Oryza sativa Gamma-aminobutyrate transaminase 1, mitochondrial (OSL2)

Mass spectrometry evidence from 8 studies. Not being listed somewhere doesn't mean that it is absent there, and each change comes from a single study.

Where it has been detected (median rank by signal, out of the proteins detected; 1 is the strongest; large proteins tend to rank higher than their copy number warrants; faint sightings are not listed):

anther: no. 180 of 1700 (1 study)
leaf (Oryza sativa with Magnaporthe oryzae): no. 240 of 2300 (1 study)
leaf: no. 640 of 6200 (5 studies, 520 to 1200)
seedling: no. 550 of 4200 (1 study)
seed: no. 780 of 6000 (1 study)
shoot (Oryza sativa with Rhizoctonia solani): no. 1000 of 4300 (1 study)
shoot: no. 1100 of 4300 (1 study)